== Large ribosomal subunit protein mL39 (MRPL39) in Homo sapiens (entries 1 to 259 of 779) ==

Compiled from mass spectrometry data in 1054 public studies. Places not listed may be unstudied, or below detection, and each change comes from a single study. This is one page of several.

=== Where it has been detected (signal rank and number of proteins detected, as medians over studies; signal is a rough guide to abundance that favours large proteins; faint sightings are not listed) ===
  vertebra bone marrow — #210 of 5400 (1 study)
  BLM cells — #400 of 7700 (1 study)
  SK-MEL-147 cells — #410 of 8000 (1 study)
  pelvis bone marrow — #360 of 5500 (1 study)
  intestine — #440 of 2600 (1 study)
  skull bone marrow — #600 of 4300 (1 study)
  pancreatic cancer cells — #740 of 6300 (3 studies, 720 to 2900)
  Flp-In T-REx 293 cells — #890 of 8300 (1 study)
  OV231 cells — #860 of 7200 (1 study)
  143B cells — #690 of 4500 (1 study)
  LS180 cells — #1100 of 11000 (1 study)
  PEO1 cells — #830 of 6300 (1 study)
  proximal tubular epithelial cells — #860 of 6400 (1 study)
  N/TERT-1 keratinocytes — #920 of 6900 (1 study)
  293T cells (Homo sapiens with Severe acute respiratory syndrome coronavirus 2) — #990 of 7600 (1 study)
  HBLAK cells — #580 of 2400 (1 study)
  patient-derived tumoroids — #990 of 6600 (1 study)
  HaCaT cells (Homo sapiens with Human alphaherpesvirus 1) — #950 of 5800 (1 study)
  prostate cancer cells — #1100 of 7100 (3 studies, 430 to 1300)
  K029A cells — #1000 of 6600 (1 study)
  Flp-In 293 cells — #1200 of 7700 (1 study)
  RH36 cells — #860 of 4300 (1 study)
  HMC3 cells — #1200 of 8100 (2 studies, 1000 to 1300)
  293T cells — #990 of 5400 (2 studies, 960 to 1000)
  NCI-H1975 cells — #1000 of 5500 (2 studies, 420 to 1600)
  MD55A3 cells — #1200 of 7700 (1 study)
  BT12 cells — #680 of 2400 (1 study)
  MEL202 R625G-DEG cells — #1300 of 7900 (1 study)
  iPSC-derived dopaminergic neurons — #1300 of 8800 (1 study)
  alveolar type 2 epithelial cells — #720 of 2600 (1 study)
  iPSC-derived astrocytes — #1200 of 6800 (4 studies, 850 to 2200)
  induced hepatocytes — #1100 of 5900 (1 study)
  cultured cancer cells — #1400 of 8300 (1 study)
  Calu-3 cells — #1300 of 7400 (2 studies, 830 to 1800)
  Huh7 cells (Homo sapiens with Severe acute respiratory syndrome coronavirus 2) — #1200 of 5900 (2 studies, 950 to 1400)
  SW1710 cells — #760 of 2500 (1 study)
  AML cells — #1200 of 5800 (4 studies, 66 to 2100)
  PSN1 cells — #1400 of 8900 (1 study)
  fibroblasts (Homo sapiens with Human betaherpesvirus 5) — #1300 of 6900 (1 study)
  GSC456 glioblastoma stem cells — #1300 of 7000 (1 study)
  OVCAR-3 cells — #1400 of 8700 (2 studies, 970 to 1900)
  pericytes — #1200 of 6500 (1 study)
  iPSC-derived endothelial cells — #1300 of 6700 (1 study)
  MCF7 and T47D cells — #1300 of 7400 (1 study)
  bladder cancer cell lines — #1100 of 4900 (1 study)
  mammary xenograft tumor (Homo sapiens with Mus musculus) — #1400 of 8100 (1 study)
  KM12 cells — #1200 of 5500 (2 studies, 1000 to 1300)
  valve interstitial cells — #1400 of 7600 (1 study)
  H1299 cells — #1400 of 7300 (3 studies, 1100 to 1800)
  HEK293 Flp-In cells — #1500 of 8400 (1 study)
  RD cells — #1400 of 7700 (2 studies, 1000 to 1800)
  H441 cells — #1400 of 7600 (3 studies, 1200 to 1500)
  HL-60 cells — #1200 of 5400 (5 studies, 890 to 1600)
  T-REx-293 cells — #1400 of 7100 (2 studies, 1000 to 1700)
  Hep3B2.1-7 cells — #1300 of 6600 (1 study)
  cancer cell lines — #1400 of 6900 (2 studies, 860 to 1900)
  HSC-6 cells — #930 of 3200 (1 study)
  induced pluripotent stem cells — #1400 of 7500 (16 studies, middle half 1200 to 2000)
  1BR3-hTERT cells — #1400 of 7400 (1 study)
  NCI-H660 cells — #1600 of 9500 (1 study)
  TT cells — #1500 of 8100 (1 study)
  embryonic stem cells — #1400 of 7100 (6 studies, 960 to 2100)
  differentiated neural progenitor cells — #1300 of 5900 (1 study)
  prostate tumor orthograft (Homo sapiens with Mus musculus) — #930 of 3000 (1 study)
  KYSE-270 cells — #1600 of 8300 (1 study)
  NCI-H23 cells — #1300 of 5400 (2 studies, 970 to 1600)
  Ewing sarcoma xenograft tumors (Homo sapiens with Mus musculus) — #1300 of 5600 (1 study)
  tumor pericytes — #1300 of 5600 (1 study)
  T24 cells — #1300 of 5700 (3 studies, 1100 to 2700)
  neural stem cells — #1600 of 8400 (2 studies, 1300 to 1900)
  A549 cells (Homo sapiens with Simian adenovirus Y25 with Severe acute respiratory syndrome coronavirus 2) — #1400 of 6400 (1 study)
  iPSC-derived cardiac cells — #1500 of 6800 (1 study)
  THP-1 macrophages (Homo sapiens with Vaccinia virus) — #1500 of 7200 (1 study)
  Caco-2 cells — #1500 of 6800 (3 studies, 1300 to 2600)
  SNU-C5 cells (Homo sapiens with Escherichia coli) — #1700 of 9100 (1 study)
  HepG2 cells — #1400 of 6000 (20 studies, middle half 1200 to 1600)
  A375R cells — #1300 of 5600 (1 study)
  VCaP cells — #1400 of 6300 (2 studies, 1300 to 1500)
  1321N1 cells — #1900 of 11000 (1 study)
  Calu-3 cells (Homo sapiens with Severe acute respiratory syndrome coronavirus 2) — #1600 of 7400 (4 studies, 1100 to 1800)
  embryoid bodies — #1600 of 7200 (1 study)
  U1 cells (Homo sapiens with Human immunodeficiency virus 1) — #1500 of 6400 (1 study)
  QBI-293 cells — #1500 of 7000 (1 study)
  D283 Med cells — #1800 of 9600 (1 study)
  A549-hACE2 cells — #1500 of 6700 (1 study)
  OV81.2 cells — #1600 of 7200 (1 study)
  KM12L4a cells — #1400 of 5600 (1 study)
  A549-hACE2 cells (Homo sapiens with Severe acute respiratory syndrome coronavirus 2) — #1500 of 6700 (1 study)
  SU.86.86 cells — #1700 of 7900 (1 study)
  LUHMES cells — #1300 of 4700 (2 studies, 1100 to 1500)
  BE(2)-C cells — #1400 of 5400 (2 studies, 1000 to 1800)
  HD-MB03 cells — #1300 of 4300 (2 studies, 1000 to 1500)
  LNCaP cells — #1300 of 5000 (8 studies, middle half 1200 to 1500)
  colorectal cancer organoids — #1500 of 6200 (3 studies, 1100 to 2000)
  CuFi-5 cells — #1200 of 3700 (1 study)
  SW480 cells — #1600 of 6900 (7 studies, 790 to 2900)
  A431 cells — #1500 of 6200 (4 studies, 490 to 2100)
  pericytes (Homo sapiens with Severe acute respiratory syndrome coronavirus 2) — #1600 of 6500 (1 study)
  glioblastoma cells — #1500 of 6400 (5 studies, 1400 to 3000)
  fibroblasts (Homo sapiens with Murine respirovirus) — #1600 of 7300 (1 study)
  OE19 cells — #1100 of 3200 (1 study)
  iPSC-derived cardiomyocytes — #1500 of 6000 (7 studies, 1100 to 2500)
  Ishikawa cells — #1400 of 5400 (2 studies, 1200 to 1600)
  CD4+ T cells — #1700 of 7700 (2 studies, 1400 to 2000)
  NCI-H929 cells — #1800 of 8500 (1 study)
  iPSC-derived microglia — #1600 of 6700 (2 studies, 1300 to 1900)
  B-ALL cells — #830 of 1800 (1 study)
  bone marrow plasma cells — #1400 of 4900 (2 studies, 1300 to 1500)
  Huh7 cells — #1700 of 7200 (11 studies, middle half 1500 to 1900)
  pericytes (Homo sapiens with Human immunodeficiency virus 1 with Severe acute respiratory syndrome coronavirus 2) — #1600 of 6500 (1 study)
  NCI-H292 cells — #880 of 2000 (1 study)
  cervical squamous cell carcinoma cells — #1600 of 6300 (1 study)
  RD cells (Homo sapiens with Enterovirus A71) — #1000 of 2600 (1 study)
  fibroblasts (Homo sapiens with human cytomegalovirus) — #1600 of 6600 (1 study)
  neuroblastoma cells — #1200 of 3800 (1 study)
  SCC-25 cells — #1100 of 3300 (1 study)
  U-87 MG cells — #1700 of 7400 (3 studies, 1600 to 1800)
  urothelial tumor cells — #1200 of 3700 (1 study)
  hTERT RPE-1 cells — #1700 of 7100 (3 studies, 1600 to 2000)
  RKO cells — #1500 of 5600 (8 studies, middle half 1300 to 1700)
  kidney organoids — #1300 of 4200 (1 study)
  skin tumor — #1600 of 6500 (1 study)
  A549 cells (Homo sapiens with Severe acute respiratory syndrome coronavirus 2) — #1300 of 4100 (4 studies, 1100 to 2200)
  EA.hy926 cells — #1800 of 7900 (2 studies)
  MCF10A cells — #1500 of 5600 (9 studies, middle half 1500 to 1600)
  Ewing sarcoma cells — #1700 of 7300 (1 study)
  LS174T cells — #1400 of 4700 (2 studies, 1200 to 1600)
  SaOS-2 cells — #1700 of 7000 (1 study)
  SNU-C5 cells — #1800 of 8000 (1 study)
  Caco-2 cells (Homo sapiens with Severe acute respiratory syndrome coronavirus 2) — #1500 of 5100 (4 studies, 1200 to 2600)
  iPSC-derived neurons — #1700 of 6800 (6 studies, 830 to 2200)
  cancer-associated fibroblasts — #1700 of 6700 (2 studies, 1200 to 2100)
  HSMM-C3 cells — #1300 of 4100 (1 study)
  pluripotent stem cells — #1600 of 5600 (1 study)
  BT-474 cells — #1600 of 5800 (4 studies, 1500 to 2800)
  HLE-B3 cells — #1400 of 4600 (1 study)
  GP2d cells — #1600 of 6200 (1 study)
  SK-N-BE(2) cells (Homo sapiens with Human alphaherpesvirus 3) — #1600 of 5600 (1 study)
  H4 cells — #1500 of 5100 (1 study)
  cultured adipocytes — #1600 of 6000 (1 study)
  SW620 cells — #1700 of 6500 (5 studies, 1000 to 2600)
  SK-N-BE(2) cells — #1700 of 6600 (2 studies, 1500 to 1900)
  soleus muscle — #1200 of 3600 (1 study)
  right atrium — #1500 of 5200 (2 studies, 1400 to 1600)
  HEK293A cells — #1400 of 4400 (1 study)
  HEK293 cells — #1600 of 6000 (44 studies, middle half 1400 to 2000)
  ACH-3P cells — #1100 of 2600 (1 study)
  gingival epithelial cells — #720 of 1100 (1 study)
  MIA PaCa-2 cells — #1700 of 6100 (9 studies, middle half 1300 to 2200)
  left atrium — #1600 of 5300 (1 study)
  NB1 cells — #2000 of 8300 (2 studies, 1400 to 2500)
  MEG-01 cells — #1800 of 7300 (2 studies, 1500 to 2200)
  TEX cells — #1800 of 6800 (1 study)
  C-28/I2 cells — #1300 of 3800 (1 study)
  bile duct — #1500 of 4600 (1 study)
  SW1463 cells — #2000 of 8600 (1 study)
  SH-SY5Y cells — #1900 of 7500 (13 studies, middle half 1500 to 2100)
  PLB-985 cells — #1700 of 5900 (1 study)
  IMR-90 cells — #1900 of 7500 (1 study)
  mobilized peripheral blood CD34+ cells — #2000 of 8300 (1 study)
  A549 cells — #1700 of 6300 (25 studies, middle half 1300 to 2000)
  dermal microvascular endothelial cells — #1800 of 6700 (2 studies, 1700 to 1900)
  adrenal gland — #1800 of 6900 (2 studies, 1200 to 2400)
  LX-2 cells — #1900 of 7300 (2 studies, 1700 to 2000)
  HK-2 cells — #1500 of 4600 (2 studies, 1400 to 1500)
  colon cancer cells — #1700 of 6100 (1 study)
  fibroblasts — #1800 of 7000 (4 studies, 1500 to 2200)
  astrocytes (Homo sapiens with Human immunodeficiency virus 1 with Severe acute respiratory syndrome coronavirus 2) — #1600 of 5600 (1 study)
  SK-MEL-239 cells — #1500 of 4700 (1 study)
  HEK293T cells — #1600 of 5600 (40 studies, middle half 1200 to 2100)
  SCaBER cells — #1600 of 5400 (1 study)
  SNU-423 cells — #1800 of 6600 (1 study)
  gastric cancer cell lines — #1900 of 7500 (1 study)
  Huh7 xenograft tumor (Homo sapiens with Mus musculus) — #1500 of 4400 (1 study)
  epithelial cells — #1200 of 2900 (1 study)
  pancreatic neuroendocrine neoplasm — #1900 of 7000 (1 study)
  HaCaT cells — #1700 of 5800 (5 studies, 940 to 2400)
  VM-Cub-1 cells — #1100 of 2400 (1 study)
  HT-29 cells — #1900 of 7100 (6 studies, 950 to 2500)
  A549 cells (Homo sapiens with Influenza A virus) — #1900 of 7100 (4 studies, 1500 to 2300)
  ovarian clear cell carcinoma cells — #1700 of 6100 (1 study)
  Expi293F cells — #1300 of 3400 (1 study)
  prostate cancer organoids — #1900 of 7100 (1 study)
  DKFZ-BT66 cells — #1700 of 5700 (1 study)
  astrocytes (Homo sapiens with Severe acute respiratory syndrome coronavirus 2) — #1700 of 5600 (1 study)
  22Rv1 cells — #1600 of 5100 (8 studies, middle half 1400 to 1900)
  HepAD38 cells — #1500 of 4400 (1 study)
  mesenchymal stem cells — #1800 of 6300 (3 studies, 1600 to 3000)
  left ventricle — #1600 of 5000 (5 studies, 1300 to 1900)
  leukemic stem/progenitor cells — #2000 of 7800 (1 study)
  OECM-1 cells — #1800 of 6700 (1 study)
  HFFF2 cells (Homo sapiens with Human betaherpesvirus 5) — #1900 of 6800 (1 study)
  JJN-3 cells — #2100 of 8400 (1 study)
  BT-549 cells — #1700 of 5900 (4 studies, 1500 to 2300)
  intestinal organoid monolayers (Homo sapiens with microbial community) — #1800 of 6300 (1 study)
  A549-ACE2 cells — #1700 of 5700 (3 studies, 1200 to 1700)
  HFFF2 cells — #1900 of 6700 (1 study)
  Panc-1 cells — #1900 of 6600 (5 studies, 1100 to 2600)
  HAP1 cells — #1900 of 7000 (12 studies, middle half 1400 to 2400)
  SiHa cells (Homo sapiens with Human papillomavirus type 16) — #1400 of 3900 (1 study)
  SK-N-SH cells — #1300 of 3300 (1 study)
  HFFF-TERT fibroblasts (Homo sapiens with Human betaherpesvirus 5) — #1900 of 7000 (2 studies, 1200 to 2600)
  hCMEC/D3 cells — #1700 of 5500 (2 studies, 730 to 2700)
  T2 cells — #1600 of 4700 (1 study)
  SK-N-BE(2)-C cells — #1600 of 4700 (1 study)
  heart left ventricle — #1700 of 5500 (3 studies, 1400 to 2100)
  urothelial tumoroids — #1400 of 3800 (1 study)
  myotubes — #1400 of 3700 (2 studies, 990 to 1800)
  A431/CCKBR cells — #1400 of 3500 (1 study)
  cerebral organoids — #1900 of 6500 (6 studies, 950 to 2500)
  A549-ACE2 cells (Homo sapiens with Severe acute respiratory syndrome-related coronavirus) — #1800 of 5700 (1 study)
  SIG-M5 cells — #1800 of 5800 (1 study)
  H9 embryonic stem cells — #1600 of 4600 (1 study)
  Huh7 cells (Homo sapiens with MERS coronavirus) — #1900 of 6900 (1 study)
  LNCaP AI cells — #1900 of 6700 (1 study)
  LS1034 cells — #2100 of 7900 (1 study)
  OE33 cells — #1700 of 5500 (1 study)
  A549-ACE2 cells (Homo sapiens with Severe acute respiratory syndrome coronavirus 2) — #1800 of 5700 (3 studies, 1300 to 1800)
  brain endothelial cells — #2200 of 8500 (1 study)
  AsPC-1 cells — #1700 of 5300 (2 studies, 1300 to 2100)
  A2780 cells — #1800 of 6100 (4 studies, 1500 to 2900)
  choroid plexus organoids — #1900 of 6300 (1 study)
  UM-UC-3 cells — #1500 of 4100 (2 studies, 1100 to 1900)
  BT-20 cells — #1800 of 6000 (2 studies, 1800 to 1900)
  GAMG cells — #2000 of 7000 (2 studies, 1700 to 2200)
  low-grade serous ovarian cancer cells — #1400 of 3400 (1 study)
  MelJuSo cells — #1700 of 5000 (2 studies, 1600 to 1800)
  HCT116 cells — #1800 of 5400 (31 studies, middle half 1500 to 1900)
  kidney tubular epithelial cells — #2300 of 9200 (1 study)
  lung endothelial cells — #2200 of 8500 (1 study)
  A549 cells (Homo sapiens with Influenza B virus) — #1700 of 5300 (1 study)
  trophectoderm-like cells — #2200 of 8600 (1 study)
  HFFF-TERT fibroblasts (Homo sapiens with Vaccinia virus) — #2000 of 6900 (2 studies, 1800 to 2100)
  SD-1 cells — #1800 of 5700 (1 study)
  AGS cells — #1700 of 5300 (3 studies, 1700 to 1800)
  MOLT-4 cells — #1800 of 5600 (2 studies, 1700 to 1800)
  Hs 578T cells — #1800 of 5600 (2 studies, 1100 to 2500)
  SK-BR-3 cells — #1600 of 4400 (2 studies, 1500 to 1700)
  SK-MEL-28 cells — #2000 of 7000 (2 studies, 1300 to 2700)
  SK-N-SH cells (Homo sapiens with Severe acute respiratory syndrome coronavirus 2) — #1600 of 4600 (1 study)
  endometrium — #1500 of 4000 (1 study)
  iPSC-derived macrophages — #2000 of 7200 (2 studies, 1800 to 2300)
  HPAC cells — #1900 of 6100 (1 study)
  NALM-6 cells — #2200 of 8100 (1 study)
  cardiac organoids — #1800 of 5200 (2 studies, 1500 to 2000)
  limbal epithelial stem cells — #1600 of 4100 (1 study)
  naive pluripotent stem cells — #1600 of 4300 (1 study)
  RT-112 cells — #1200 of 2600 (1 study)
  skin fibroblasts — #1800 of 5700 (3 studies, 1700 to 2800)
  H4 neuroglioma cells — #1400 of 3500 (1 study)
  WM239A cells — #2100 of 7200 (1 study)
  MM.1S cells — #1800 of 5600 (8 studies, middle half 1400 to 2400)
  K562 cells — #1900 of 6000 (22 studies, middle half 1600 to 2200)
  breast cell lines — #1200 of 2300 (1 study)
  DKFZ-BT40 cells — #1800 of 5600 (1 study)
  SK-N-SH cells (Homo sapiens with West Nile virus) — #1400 of 3200 (1 study)
  SeAx cells — #1400 of 3500 (1 study)
  kidney tubulointerstitium — #2000 of 6800 (1 study)
  enteroids — #2000 of 6300 (1 study)